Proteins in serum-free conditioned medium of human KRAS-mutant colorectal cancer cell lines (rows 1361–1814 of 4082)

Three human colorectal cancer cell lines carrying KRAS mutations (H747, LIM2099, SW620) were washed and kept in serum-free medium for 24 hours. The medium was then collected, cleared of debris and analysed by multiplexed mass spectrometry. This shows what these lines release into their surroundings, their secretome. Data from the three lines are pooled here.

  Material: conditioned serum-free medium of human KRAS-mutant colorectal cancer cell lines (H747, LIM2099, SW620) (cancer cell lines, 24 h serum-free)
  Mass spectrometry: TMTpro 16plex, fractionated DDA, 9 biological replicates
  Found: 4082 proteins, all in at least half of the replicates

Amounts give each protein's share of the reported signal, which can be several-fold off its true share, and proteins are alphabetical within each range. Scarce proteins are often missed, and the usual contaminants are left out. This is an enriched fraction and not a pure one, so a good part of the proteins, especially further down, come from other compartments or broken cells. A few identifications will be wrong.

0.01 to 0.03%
symbol	description	annotated_in
AASDHPPT	L-aminoadipate-semialdehyde dehydrogenase-phosphopantetheinyl transferase	cytoplasm and cytosol
ACACA	Acetyl-CoA carboxylase 1	cytoplasm and cytosol
ACBD3	Golgi resident protein GCP60	Golgi and mitochondrion
ACO2	Aconitate hydratase, mitochondrial	mitochondrion
ACP1	Low molecular weight phosphotyrosine protein phosphatase	cytoplasm
ACTR1A	Alpha-centractin	cytoplasm and cytoskeleton
ACYP1	Acylphosphatase-1	
ADAMTS1	A disintegrin and metalloproteinase with thrombospondin motifs 1	secreted and extracellular space
ADGRG1	Adhesion G-protein coupled receptor G1	cell membrane and secreted
ADI1	Acireductone dioxygenase	cytoplasm and nucleus
ADIRF	Adipogenesis regulatory factor	nucleus
AGFG1	Arf-GAP domain and FG repeat-containing protein 1	nucleus and cytoplasmic vesicle
AGL	Glycogen debranching enzyme	cytoplasm
AHCTF1	Protein ELYS	cytoplasm and nucleus
AIMP2	Aminoacyl tRNA synthase complex-interacting multifunctional protein 2	cytoplasm and cytosol
AKR1C1	Aldo-keto reductase family 1 member C1	cytoplasm and cytosol
AKR1C3	Aldo-keto reductase family 1 member C3	cytoplasm
ALDH16A1	Aldehyde dehydrogenase family 16 member A1	
AMPD2	AMP deaminase 2	
ANGPTL2	Angiopoietin-related protein 2	secreted
ANXA10	Annexin A10	
AP1M1	AP-1 complex subunit mu-1	Golgi and cytoplasmic vesicle
AP2A2	AP-2 complex subunit alpha-2	cell membrane and membrane
AP3B1	AP-3 complex subunit beta-1	cytoplasmic vesicle and clathrin-coated vesicle membrane
AP3D1	AP-3 complex subunit delta-1	cytoplasm and Golgi
APIP	Methylthioribulose-1-phosphate dehydratase	cytoplasm
APOE	Apolipoprotein E	secreted and extracellular space
ARF3	ADP-ribosylation factor 3	Golgi and cytoplasm
ARPC1A	Actin-related protein 2/3 complex subunit 1A	cytoplasm and cytoskeleton
ARPC5L	Actin-related protein 2/3 complex subunit 5-like protein	cytoplasm and cytoskeleton
ARPP19	cAMP-regulated phosphoprotein 19	cytoplasm
ASAH1	Acid ceramidase	lysosome and secreted
ASPH	Aspartyl/asparaginyl beta-hydroxylase	endoplasmic reticulum and sarcoplasmic reticulum membrane
ATOX1	Copper transport protein ATOX1	
ATP5PF	ATP synthase peripheral stalk subunit F6, mitochondrial	mitochondrion
ATXN10	Ataxin-10	cytoplasm and perinuclear region
B3GNT3	N-acetyllactosaminide beta-1,3-N-acetylglucosaminyltransferase 3	Golgi
B4GALT1	Beta-1,4-galactosyltransferase 1	Golgi and cell membrane
B4GALT4	Beta-1,4-galactosyltransferase 4	Golgi and secreted
B4GAT1	Beta-1,4-glucuronyltransferase 1	Golgi
BAG2	BAG family molecular chaperone regulator 2	
BAIAP2L1	BAR/IMD domain-containing adapter protein 2-like 1	cytoplasm and cytoskeleton
BANF1	Barrier-to-autointegration factor	nucleus and chromosome
BCAT1	Branched-chain-amino-acid aminotransferase, cytosolic	cytoplasm
BCAT2	Branched-chain-amino-acid aminotransferase, mitochondrial	mitochondrion
BLVRA	Biliverdin reductase A	cytoplasm and cytosol
BLVRB	Flavin reductase (NADPH)	cytoplasm
BOD1L1	Biorientation of chromosomes in cell division protein 1-like 1	chromosome
BOP1	Ribosome biogenesis protein BOP1	nucleus and nucleolus
BRK1	Protein BRICK1	cytoplasm and cytoskeleton
BTF3L4	Transcription factor BTF3 homolog 4	
BYSL	Bystin	cytoplasm and nucleus
C21orf33	Glutamine amidotransferase-like class 1 domain-containing protein 3B, mitochondrial	
CAPNS1	Calpain small subunit 1	cytoplasm and cell membrane
CAPZA2	F-actin-capping protein subunit alpha-2	
CARHSP1	Calcium-regulated heat-stable protein 1	cytoplasm and p-body
CARM1	Histone-arginine methyltransferase CARM1	nucleus and cytoplasm
CAV1	Caveolin-1	Golgi and cell membrane
CCN3	CCN family member 3	secreted and cytoplasm
CD2BP2	CD2 antigen cytoplasmic tail-binding protein 2	cytoplasm and nucleus
CDC42	Cell division control protein 42 homolog	cell membrane and cytoplasm
CDCP1	CUB domain-containing protein 1	cell membrane and secreted
CDH6	Cadherin-6	cell membrane
CDK11B	Cyclin-dependent kinase 11B	cytoplasm and nucleus
CETN2	Centrin-2	cytoplasm and cytoskeleton
CHGB	Secretogranin-1	secreted
CHLSN	Protein cholesin	secreted
CHMP1A	Charged multivesicular body protein 1a	cytoplasm and endosome membrane
CHMP1B	Charged multivesicular body protein 1b	cytoplasm and cytosol
CHMP4A	Charged multivesicular body protein 4a	cytoplasmic vesicle membrane and late endosome membrane
CHST14	Carbohydrate sulfotransferase 14	Golgi
CIAPIN1	Anamorsin	cytoplasm and nucleus
CKMT1A	Creatine kinase U-type, mitochondrial	mitochondrion
CLNS1A	Methylosome subunit pICln	cytoplasm and cytosol
CNP	2',3'-cyclic-nucleotide 3'-phosphodiesterase	membrane and melanosome
COL17A1	Collagen alpha-1(XVII) chain	cell junction and hemidesmosome
COL4A1	Collagen alpha-1(IV) chain	secreted and extracellular space
COL8A1	Collagen alpha-1(VIII) chain	secreted and extracellular space
COLGALT1	Procollagen galactosyltransferase 1	endoplasmic reticulum
COMT	Catechol O-methyltransferase	cytoplasm and cell membrane
COPS2	COP9 signalosome complex subunit 2	cytoplasm and nucleus
COPS5	COP9 signalosome complex subunit 5	cytoplasm and cytosol
COPS6	COP9 signalosome complex subunit 6	nucleus and cytoplasm
COPZ1	Coatomer subunit zeta-1	cytoplasm and Golgi
COX4I1	Cytochrome c oxidase subunit 4 isoform 1, mitochondrial	mitochondrion
COX5A	Cytochrome c oxidase subunit 5A, mitochondrial	mitochondrion
COX6B1	Cytochrome c oxidase subunit 6B1	mitochondrion
CPD	Carboxypeptidase D	cell membrane
CPNE1	Copine-1	nucleus and cytoplasm
CPOX	Oxygen-dependent coproporphyrinogen-III oxidase, mitochondrial	mitochondrion
CPPED1	Serine/threonine-protein phosphatase CPPED1	cytoplasm
CPSF7	Cleavage and polyadenylation specificity factor subunit 7	nucleus and cytoplasm
CRTAP	Cartilage-associated protein	secreted and extracellular space
CSF1	Macrophage colony-stimulating factor 1	cell membrane and secreted
CSNK2A2	Casein kinase II subunit alpha'	nucleus and cytoplasm
CSRP1	Cysteine and glycine-rich protein 1	nucleus
CST7	Cystatin-F	secreted and cytoplasm
CSTF3	Cleavage stimulation factor subunit 3	nucleus
CTHRC1	Collagen triple helix repeat-containing protein 1	secreted and extracellular space
CTNNBL1	Beta-catenin-like protein 1	nucleus and cytoplasm
CTR9	RNA polymerase-associated protein CTR9 homolog	nucleus
CTSS	Cathepsin S	lysosome and secreted
CXCL5	C-X-C motif chemokine 5	secreted
DCUN1D1	DCN1-like protein 1	nucleus and cytoplasm
DDB2	DNA damage-binding protein 2	nucleus and chromosome
DDR1	Epithelial discoidin domain-containing receptor 1	cell membrane and secreted
DDT	D-dopachrome decarboxylase	cytoplasm
DDX3X	ATP-dependent RNA helicase DDX3X	cell membrane and nucleus
DFFA	DNA fragmentation factor subunit alpha	cytoplasm
DHX36	ATP-dependent DNA/RNA helicase DHX36	nucleus and cytoplasm
DIDO1	Death-inducer obliterator 1	cytoplasm and nucleus
DLG1	Disks large homolog 1	cell membrane and basolateral cell membrane
DNAJC2	DnaJ homolog subfamily C member 2	nucleus and cytoplasm
DUSP3	Dual specificity protein phosphatase 3	nucleus and cytoplasm
DYNC1LI1	Cytoplasmic dynein 1 light intermediate chain 1	cytoplasm and chromosome
DYNC1LI2	Cytoplasmic dynein 1 light intermediate chain 2	cytoplasm and cytoskeleton
EEF1A1	Elongation factor 1-alpha 1	cytoplasm and nucleus
EEF1A2	Elongation factor 1-alpha 2	endoplasmic reticulum
EFEMP2	EGF-containing fibulin-like extracellular matrix protein 2	secreted and extracellular space
EFNA1	Ephrin-A1	cell membrane and secreted
EFNB1	Ephrin-B1	cell membrane and membrane raft
EHD4	EH domain-containing protein 4	early endosome membrane and recycling endosome membrane
EIF3K	Eukaryotic translation initiation factor 3 subunit K	nucleus and cytoplasm
EIF4EBP1	Eukaryotic translation initiation factor 4E-binding protein 1	cytoplasm and nucleus
ELP1	Elongator complex protein 1	cytoplasm and nucleus
EMD	Emerin	nucleus
ENOPH1	Enolase-phosphatase E1	cytoplasm and nucleus
ENSEMBL:ENSBTAP00000016046	(Bos taurus) similar to fibulin-1 C isoform 1	
ENSEMBL:ENSBTAP00000018229	(Bos taurus) 54 kDa protein	
ENSEMBL:ENSBTAP00000031360	(Bos taurus) 55 kDa protein	
EPB41L1	Band 4.1-like protein 1	cytoplasm and cytoskeleton
EPHB2	Ephrin type-B receptor 2	cell membrane and cell projection
EPS8L2	Epidermal growth factor receptor kinase substrate 8-like protein 2	cytoplasm and cell projection
ERBIN	Erbin	cell junction and hemidesmosome
ESD	S-formylglutathione hydrolase	cytoplasm and cytoplasmic vesicle
ESF1	ESF1 homolog	nucleus and nucleolus
ETFB	Electron transfer flavoprotein subunit beta	mitochondrion
EXOSC2	Exosome complex component RRP4	cytoplasm and nucleus
EXOSC7	Exosome complex component RRP42	nucleus and nucleolus
FAM107B	Protein FAM107B	
FAM136A	Protein FAM136A	
FAM20C	Extracellular serine/threonine protein kinase FAM20C	Golgi and secreted
FAM50A	Protein FAM50A	nucleus
FAU	Ubiquitin-like FUBI-ribosomal protein eS30 fusion protein	cytoplasm and nucleus
FBLN1	Fibulin-1	secreted and extracellular space
FHL1	Four and a half LIM domains protein 1	cytoplasm and nucleus
FHL3	Four and a half LIM domains protein 3	nucleus and cytoplasm
FKBP2	Peptidyl-prolyl cis-trans isomerase FKBP2	endoplasmic reticulum
FKBP5	Peptidyl-prolyl cis-trans isomerase FKBP5	cytoplasm and nucleus
FOXK1	Forkhead box protein K1	nucleus and cytoplasm
FST	Follistatin	secreted and nucleus
FUCA1	Tissue alpha-L-fucosidase	lysosome
GAL	Galanin peptides	secreted
GALM	Galactose mutarotase	cytoplasm
GALNS	N-acetylgalactosamine-6-sulfatase	lysosome
GALNT10	Polypeptide N-acetylgalactosaminyltransferase 10	Golgi
GDF15	Growth/differentiation factor 15	secreted
GIPC1	PDZ domain-containing protein GIPC1	cytoplasm and membrane
GLB1	Beta-galactosidase	lysosome and cytoplasm
GMDS	GDP-mannose 4,6 dehydratase	
GMFB	Glia maturation factor beta	
GNAS	Guanine nucleotide-binding protein G(s) subunit alpha isoforms XLas	cell membrane and apical cell membrane
GORASP2	Golgi reassembly-stacking protein 2	Golgi and endoplasmic reticulum
GPHN	Gephyrin	postsynaptic cell membrane and cell membrane
GSTM3	Glutathione S-transferase Mu 3	cytoplasm
GTF2F1	General transcription factor IIF subunit 1	nucleus
GTPBP4	GTP-binding protein 4	nucleus and nucleolus
GUSB	Beta-glucuronidase	lysosome
GYS1	Glycogen [starch] synthase, muscle	
H1-2	Histone H1.2	nucleus and chromosome
H2BC18	Histone H2B type 2-F	nucleus and chromosome
H3-3A	Histone H3.3	nucleus and chromosome
H3-7	Histone H3-7	nucleus and chromosome
HADH	Hydroxyacyl-coenzyme A dehydrogenase, mitochondrial	mitochondrion
HAT1	Histone acetyltransferase type B catalytic subunit	nucleus and mitochondrion
HDAC2	Histone deacetylase 2	nucleus and cytoplasm
HDGFL2	Hepatoma-derived growth factor-related protein 2	nucleus and cytoplasm
HDHD2	Haloacid dehalogenase-like hydrolase domain-containing protein 2	
HEBP1	Heme-binding protein 1	cytoplasm
HIBCH	3-hydroxyisobutyryl-CoA hydrolase, mitochondrial	mitochondrion
HLA-C	HLA class I histocompatibility antigen, C alpha chain	cell membrane and endoplasmic reticulum
HMBS	Porphobilinogen deaminase	cytoplasm and cytosol
HNRNPH1	Heterogeneous nuclear ribonucleoprotein H	nucleus and nucleoplasm
HNRNPU	Heterogeneous nuclear ribonucleoprotein U	nucleus and chromosome
HS3ST1	Heparan sulfate glucosamine 3-O-sulfotransferase 1	Golgi
HSD17B4	Peroxisomal multifunctional enzyme type 2	peroxisome
HSPA4L	Heat shock 70 kDa protein 4L	cytoplasm and nucleus
HYPK	Huntingtin-interacting protein K	nucleus and cytoplasm
IARS2	Isoleucine--tRNA ligase, mitochondrial	mitochondrion
ICAM2	Intercellular adhesion molecule 2	membrane and cell projection
IDI1	Isopentenyl-diphosphate Delta-isomerase 1	peroxisome
IDS	Iduronate 2-sulfatase	lysosome
IGF2	Insulin-like growth factor 2	secreted
IGSF8	Immunoglobulin superfamily member 8	cell membrane
IL18	Interleukin-18	cytoplasm and cytosol
IPO4	Importin-4	cytoplasm and nucleus
ISG15	Ubiquitin-like protein ISG15	cytoplasm and secreted
ITGAV	Integrin alpha-V	cell membrane and cell junction
JAG1	Protein jagged-1	membrane and cell membrane
KIF23	Kinesin-like protein KIF23	nucleus and cytoplasm
KIF4A	Chromosome-associated kinesin KIF4A	nucleus and cytoplasm
KIFBP	KIF-binding protein	cytoplasm and cytoskeleton
KPNA4	Importin subunit alpha-3	cytoplasm and nucleus
KRR1	KRR1 small subunit processome component homolog	nucleus and nucleolus
KYNU	Kynureninase	cytoplasm and cytosol
LANCL1	Glutathione S-transferase LANCL1	cytoplasm and cell membrane
LARP4B	La-related protein 4B	cytoplasm and cytosol
LIPA	Lysosomal acid lipase/cholesteryl ester hydrolase	lysosome
LIPG	Endothelial lipase	secreted
LOX	Protein-lysine 6-oxidase	secreted and extracellular space
LPP	Lipoma-preferred partner	nucleus and cytoplasm
LRPAP1	Alpha-2-macroglobulin receptor-associated protein	rough endoplasmic reticulum lumen and endoplasmic reticulum
LSM14A	Protein LSM14 homolog A	cytoplasm and p-body
LSM14B	Protein LSM14 homolog B	cytoplasm and cytoplasmic ribonucleoprotein granule
LSM2	U6 snRNA-associated Sm-like protein LSm2	nucleus
LSM7	U6 snRNA-associated Sm-like protein LSm7	nucleus
LUZP1	Leucine zipper protein 1	cytoplasm and cytoskeleton
LYAR	Cell growth-regulating nucleolar protein	nucleus and nucleolus
MACROH2A1	Core histone macro-H2A.1	nucleus and chromosome
MAN1A1	Mannosyl-oligosaccharide 1,2-alpha-mannosidase IA	Golgi
MAN1B1	Endoplasmic reticulum mannosyl-oligosaccharide 1,2-alpha-mannosidase	endoplasmic reticulum
MAN2B2	Epididymis-specific alpha-mannosidase	secreted
MAP2K1	Dual specificity mitogen-activated protein kinase kinase 1	cytoplasm and cytoskeleton
MAP7D1	MAP7 domain-containing protein 1	cytoplasm and cytoskeleton
MAPK1	Mitogen-activated protein kinase 1	cytoplasm and cytoskeleton
MASP1	Mannan-binding lectin serine protease 1	secreted
MBTPS1	Membrane-bound transcription factor site-1 protease	endoplasmic reticulum and Golgi
MCTS1	Malignant T-cell-amplified sequence 1	cytoplasm
MESD	LRP chaperone MESD	endoplasmic reticulum
MGAT1	Alpha-1,3-mannosyl-glycoprotein 2-beta-N-acetylglucosaminyltransferase	Golgi and cytoplasm
MIA3	Transport and Golgi organization protein 1 homolog	endoplasmic reticulum
MIX23	Protein MIX23	
MMP10	Stromelysin-2	secreted and extracellular space
MMUT	Methylmalonyl-CoA mutase, mitochondrial	mitochondrion and cytoplasm
MPHOSPH10	U3 small nucleolar ribonucleoprotein protein MPP10	nucleus and nucleolus
MPRIP	Myosin phosphatase Rho-interacting protein	cytoplasm and cytoskeleton
MRI1	Methylthioribose-1-phosphate isomerase	nucleus and cytoplasm
MRPL12	Large ribosomal subunit protein bL12m	mitochondrion
MSH6	DNA mismatch repair protein Msh6	nucleus and chromosome
MYCBP	c-Myc-binding protein	cytoplasm and nucleus
MYG1	MYG1 exonuclease	nucleus and nucleoplasm
MYO18A	Unconventional myosin-XVIIIa	Golgi and cytoplasm
MYO1C	Unconventional myosin-Ic	cytoplasm and nucleus
NAA10	N-alpha-acetyltransferase 10	cytoplasm and nucleus
NAA50	N-alpha-acetyltransferase 50	cytoplasm and nucleus
NAGK	N-acetyl-D-glucosamine kinase	
NAPA	Alpha-soluble NSF attachment protein	cell membrane
NBL1	Neuroblastoma suppressor of tumorigenicity 1	secreted
NCAPH	Condensin complex subunit 2	nucleus and cytoplasm
NDUFAB1	Acyl carrier protein, mitochondrial	mitochondrion
NECTIN2	Nectin-2	cell membrane
NELFE	Negative elongation factor E	nucleus and chromosome
NEU1	Sialidase-1	lysosome and cell membrane
NHERF2	Na(+)/H(+) exchange regulatory cofactor NHE-RF2	endomembrane system and nucleus
NIFK	MKI67 FHA domain-interacting nucleolar phosphoprotein	nucleus and nucleolus
NOL7	U3 small nucleolar RNA-associated protein NOL7	nucleus and nucleolus
NOP58	Nucleolar protein 58	nucleus and nucleolus
NPEPL1	Probable aminopeptidase NPEPL1	
NSRP1	Nuclear speckle splicing regulatory protein 1	nucleus
NTN4	Netrin-4	secreted and extracellular space
NUDCD1	NudC domain-containing protein 1	cytoplasm and nucleus
NUDT9	ADP-ribose pyrophosphatase, mitochondrial	mitochondrion
NUP153	Nuclear pore complex protein Nup153	nucleus and nuclear pore complex
NUP50	Nuclear pore complex protein Nup50	nucleus and nuclear pore complex
OAF	Out at first protein homolog	
OS9	Protein OS-9	endoplasmic reticulum
OXSR1	Serine/threonine-protein kinase OSR1	cytoplasm
P4HA1	Prolyl 4-hydroxylase subunit alpha-1	endoplasmic reticulum
PAF1	RNA polymerase II-associated factor 1 homolog	nucleus
PAFAH1B3	Platelet-activating factor acetylhydrolase IB subunit alpha1	cytoplasm
PAPPA	Pappalysin-1	secreted
PAPSS1	Bifunctional 3'-phosphoadenosine 5'-phosphosulfate synthase 1	
PCBD1	Pterin-4-alpha-carbinolamine dehydratase	cytoplasm and nucleus
PCBP2	Poly(rC)-binding protein 2	nucleus and cytoplasm
PCK2	Phosphoenolpyruvate carboxykinase [GTP], mitochondrial	mitochondrion
PCLAF	PCNA-associated factor	nucleus and cytoplasm
PDCD10	Programmed cell death protein 10	cytoplasm and Golgi
PDCD6	Programmed cell death protein 6	endoplasmic reticulum and cytoplasmic vesicle
PDGFA	Platelet-derived growth factor subunit A	secreted
PDGFC	Platelet-derived growth factor C	cytoplasm and cytosol
PDGFD	Platelet-derived growth factor D	secreted
PDLIM7	PDZ and LIM domain protein 7	cytoplasm and cytoskeleton
PDS5A	Sister chromatid cohesion protein PDS5 homolog A	nucleus
PDS5B	Sister chromatid cohesion protein PDS5 homolog B	nucleus
PEX19	Peroxisomal biogenesis factor 19	cytoplasm and peroxisome
PFKL	ATP-dependent 6-phosphofructokinase, liver type	cytoplasm
PFN2	Profilin-2	cytoplasm and cytoskeleton
PHPT1	14 kDa phosphohistidine phosphatase	cytoplasm
PICALM	Phosphatidylinositol-binding clathrin assembly protein	cell membrane and membrane
PIN1	Peptidyl-prolyl cis-trans isomerase NIMA-interacting 1	nucleus and cytoplasm
PITHD1	PITH domain-containing protein 1	cytoplasm
PKP3	Plakophilin-3	nucleus and cell junction
PLA2G15	Lysosomal phospholipase A and acyltransferase	lysosome and secreted
PLBD1	Phospholipase B-like 1	lysosome
PLPBP	Pyridoxal phosphate homeostasis protein	
PLRG1	Pleiotropic regulator 1	nucleus
PNN	Pinin	nucleus and cell junction
POFUT1	GDP-fucose protein O-fucosyltransferase 1	endoplasmic reticulum
POLR1C	DNA-directed RNA polymerases I and III subunit RPAC1	nucleus and nucleolus
POLR2B	DNA-directed RNA polymerase II subunit RPB2	nucleus
POLR2H	DNA-directed RNA polymerases I, II, and III subunit RPABC3	nucleus and nucleolus
PPA2	Inorganic pyrophosphatase 2, mitochondrial	mitochondrion
PPIC	Peptidyl-prolyl cis-trans isomerase C	cytoplasm
PPIE	Peptidyl-prolyl cis-trans isomerase E	nucleus
PPIL4	Peptidyl-prolyl cis-trans isomerase-like 4	nucleus
PPP1CA	Serine/threonine-protein phosphatase PP1-alpha catalytic subunit	cytoplasm and nucleus
PPP1R18	Phostensin	cytoplasm and cytoskeleton
PPP1R8	Nuclear inhibitor of protein phosphatase 1	nucleus and cytoplasm
PPP6C	Serine/threonine-protein phosphatase 6 catalytic subunit	mitochondrion and cytoplasm
PPWD1	Peptidylprolyl isomerase domain and WD repeat-containing protein 1	nucleus
PQBP1	Polyglutamine-binding protein 1	nucleus and cytoplasmic granule
PRCC	Proline-rich protein PRCC	nucleus
PRKACA	cAMP-dependent protein kinase catalytic subunit alpha	cytoplasm and cell membrane
PRNP	Major prion protein	cell membrane and Golgi
PROS1	Vitamin K-dependent protein S	secreted
PRPF3	U4/U6 small nuclear ribonucleoprotein Prp3	nucleus
PRPF31	U4/U6 small nuclear ribonucleoprotein Prp31	nucleus and cajal body
PRSS2	Trypsin-2	secreted and extracellular space
PSMB10	Proteasome subunit beta type-10	cytoplasm and nucleus
PSMD10	26S proteasome non-ATPase regulatory subunit 10	cytoplasm and nucleus
PSMD8	26S proteasome non-ATPase regulatory subunit 8	
PSMD9	26S proteasome non-ATPase regulatory subunit 9	
PSPH	Phosphoserine phosphatase	cytoplasm and cytosol
PTER	N-acetyltaurine hydrolase	cytoplasm and cytosol
PTPA	Serine/threonine-protein phosphatase 2A activator	cytoplasm and nucleus
PURB	Transcriptional regulator protein Pur-beta	nucleus
PXN	Paxillin	cytoplasm and cytoskeleton
PYCARD	Apoptosis-associated speck-like protein containing a CARD	cytoplasm and inflammasome
QDPR	Dihydropteridine reductase	
QNG1	Queuosine 5'-phosphate N-glycosylase/hydrolase	
RAB11FIP1	Rab11 family-interacting protein 1	recycling endosome and cytoplasmic vesicle
RAB14	Ras-related protein Rab-14	recycling endosome and early endosome membrane
RAB1B	Ras-related protein Rab-1B	cytoplasm and membrane
RAB2A	Ras-related protein Rab-2A	endoplasmic reticulum and melanosome
RAB6A	Ras-related protein Rab-6A	Golgi and cytoplasmic vesicle
RAC1	Ras-related C3 botulinum toxin substrate 1	cell membrane and melanosome
RAE1	mRNA export factor RAE1	cytoplasm and nucleus
RAI14	Ankycorbin	cytoplasm and cytoskeleton
RANBP3	Ran-binding protein 3	cytoplasm and nucleus
RARRES1	Retinoic acid receptor responder protein 1	membrane and secreted
RBBP4	Histone-binding protein RBBP4	nucleus and chromosome
RBBP5	Retinoblastoma-binding protein 5	nucleus
RBBP7	Histone-binding protein RBBP7	nucleus
RBM10	RNA-binding protein 10	nucleus
RBM22	Pre-mRNA-splicing factor RBM22	nucleus and cytoplasm
RBM39	RNA-binding protein 39	nucleus
RCN3	Reticulocalbin-3	endoplasmic reticulum
RFC1	Replication factor C subunit 1	nucleus
RIF1	Telomere-associated protein RIF1	nucleus and chromosome
RNF40	E3 ubiquitin-protein ligase BRE1B	nucleus
ROBO1	Roundabout homolog 1	cell membrane and cell projection
RPAP3	RNA polymerase II-associated protein 3	
RPIA	Ribose-5-phosphate isomerase	
RPL29	Large ribosomal subunit protein eL29	cytoplasm
RPL36	Large ribosomal subunit protein eL36	cytoplasm and cytosol
RPL38	Large ribosomal subunit protein eL38	cytoplasm
RPLP1	Large ribosomal subunit protein P1	
RPS20	Small ribosomal subunit protein uS10	cytoplasm
RRM2	Ribonucleoside-diphosphate reductase subunit M2	cytoplasm and nucleus
RRP15	RRP15-like protein	
RRP9	U3 small nucleolar RNA-interacting protein 2	nucleus and nucleolus
RRS1	Ribosome biogenesis regulatory protein homolog	nucleus and nucleolus
RTF1	RNA polymerase-associated protein RTF1 homolog	nucleus and nucleoplasm
RTN4	Reticulon-4	endoplasmic reticulum and cell membrane
SAP30BP	SAP30-binding protein	nucleus
SCAF11	Protein SCAF11	nucleus
SCP2	Sterol carrier protein 2	peroxisome and cytoplasm
SCRIB	Protein scribble homolog	cell membrane and cell junction
SEC16A	Protein transport protein Sec16A	endoplasmic reticulum and Golgi
SEPHS1	Selenide, water dikinase 1	cell membrane and nucleus
SEPTIN10	Septin-10	cytoplasm and cytoskeleton
SEPTIN11	Septin-11	cytoplasm and cytoskeleton
SERF2	Small EDRK-rich factor 2	
SERPINB8	Serpin B8	cytoplasm
SF3A2	Splicing factor 3A subunit 2	nucleus
SF3B4	Splicing factor 3B subunit 4	nucleus
SHMT1	Serine hydroxymethyltransferase, cytosolic	cytoplasm
SKIC8	Superkiller complex protein 8	nucleus and cytoplasm
SLC2A1	Solute carrier family 2, facilitated glucose transporter member 1	cell membrane and melanosome
SLC7A5	Large neutral amino acids transporter small subunit 1	apical cell membrane and cell membrane
SLPI	Antileukoproteinase	secreted
SMU1	WD40 repeat-containing protein SMU1	cytoplasm and nucleus
SNAP23	Synaptosomal-associated protein 23	cell membrane and synapse
SNCG	Gamma-synuclein	cytoplasm and perinuclear region
SNRPB2	U2 small nuclear ribonucleoprotein B''	nucleus
SNRPD1	Small nuclear ribonucleoprotein Sm D1	cytoplasm and cytosol
SNRPE	Small nuclear ribonucleoprotein E	cytoplasm and cytosol
SNX1	Sorting nexin-1	endosome membrane and Golgi
SNX12	Sorting nexin-12	membrane
SON	Protein SON	nucleus
SPATS2L	SPATS2-like protein	cytoplasm and nucleus
SPINT2	Kunitz-type protease inhibitor 2	cell membrane and cytoplasm
SRA1	Steroid receptor RNA activator 1	nucleus and cytoplasm
SRM	Spermidine synthase	
SRPX2	Sushi repeat-containing protein SRPX2	secreted and cytoplasm
SRRM1	Serine/arginine repetitive matrix protein 1	nucleus
SRSF10	Serine/arginine-rich splicing factor 10	nucleus and cytoplasm
SRSF11	Serine/arginine-rich splicing factor 11	nucleus
SRSF4	Serine/arginine-rich splicing factor 4	nucleus
STAG2	Cohesin subunit SA-2	nucleus and chromosome
STAM	Signal transducing adapter molecule 1	cytoplasm and early endosome membrane
STAMBP	STAM-binding protein	nucleus and membrane
STX7	Syntaxin-7	early endosome membrane
SUMF2	Inactive C-alpha-formylglycine-generating enzyme 2	endoplasmic reticulum
SVIL	Supervillin	cell membrane and cytoplasm
TACC3	Transforming acidic coiled-coil-containing protein 3	cytoplasm and cytoskeleton
TATDN1	Deoxyribonuclease TATDN1	nucleus
TBCB	Tubulin-folding cofactor B	cytoplasm and cytoskeleton
TCEAL3	Transcription elongation factor A protein-like 3	nucleus
TIPRL	TIP41-like protein	cytoplasm
TK1	Thymidine kinase, cytosolic	cytoplasm
TKFC	Triokinase/FMN cyclase	
TMA7	Translation machinery-associated protein 7	
TMEM132A	Transmembrane protein 132A	Golgi and endoplasmic reticulum
TNFRSF11B	Tumor necrosis factor receptor superfamily member 11B	secreted
TNFRSF6B	Tumor necrosis factor receptor superfamily member 6B	secreted
TOMM34	Mitochondrial import receptor subunit TOM34	cytoplasm and mitochondrion
TOMM70	Mitochondrial import receptor subunit TOM70	mitochondrion
TOP2B	DNA topoisomerase 2-beta	nucleus and nucleolus
TOR1AIP1	Torsin-1A-interacting protein 1	nucleus
TPM2	Tropomyosin beta chain	cytoplasm and cytoskeleton
TRA2A	Transformer-2 protein homolog alpha	nucleus
TRAPPC3	Trafficking protein particle complex subunit 3	Golgi and endoplasmic reticulum
TRIP12	E3 ubiquitin-protein ligase TRIP12	nucleus and nucleoplasm
TRIR	Telomerase RNA component interacting RNase	
TRMT6	tRNA (adenine(58)-N(1))-methyltransferase non-catalytic subunit TRM6	nucleus
TTC1	Tetratricopeptide repeat protein 1	
TUBA1C	Tubulin alpha-1C chain	cytoplasm and cytoskeleton
TUBB6	Tubulin beta-6 chain	cytoplasm and cytoskeleton
TWF2	Twinfilin-2	cytoplasm and cytoskeleton
TWSG1	Twisted gastrulation protein homolog 1	secreted
UBAP2	Ubiquitin-associated protein 2	nucleus and chromosome
UBE2L3	Ubiquitin-conjugating enzyme E2 L3	nucleus and cytoplasm
UBFD1	Ubiquitin domain-containing protein UBFD1	
UBL4A	Ubiquitin-like protein 4A	cytoplasm and cytosol
UBLCP1	Ubiquitin-like domain-containing CTD phosphatase 1	nucleus
UBQLN1	Ubiquilin-1	cytoplasm and nucleus
UBXN1	UBX domain-containing protein 1	cytoplasm
ULBP2	UL16-binding protein 2	cell membrane and endoplasmic reticulum
UNC45A	Protein unc-45 homolog A	cytoplasm and perinuclear region
UROD	Uroporphyrinogen decarboxylase	cytoplasm and cytosol
USP15	Ubiquitin carboxyl-terminal hydrolase 15	cytoplasm and nucleus
USP9X	Ubiquitin carboxyl-terminal hydrolase 9X	cytoplasm and cytosol
UXS1	UDP-glucuronic acid decarboxylase 1	Golgi
VAMP8	Vesicle-associated membrane protein 8	lysosome and early endosome membrane
VAPB	Vesicle-associated membrane protein-associated protein B/C	endoplasmic reticulum
VASN	Vasorin	membrane and secreted
VEGFC	Vascular endothelial growth factor C	secreted
WDR44	WD repeat-containing protein 44	cytoplasm and cytosol
WNK1	Serine/threonine-protein kinase WNK1	cytoplasm and nucleus
XPO5	Exportin-5	nucleus and cytoplasm
ZC3H11A	Zinc finger CCCH domain-containing protein 11A	nucleus
ZC3H14	Zinc finger CCCH domain-containing protein 14	nucleus and cytoplasm
ZNF638	Zinc finger protein 638	nucleus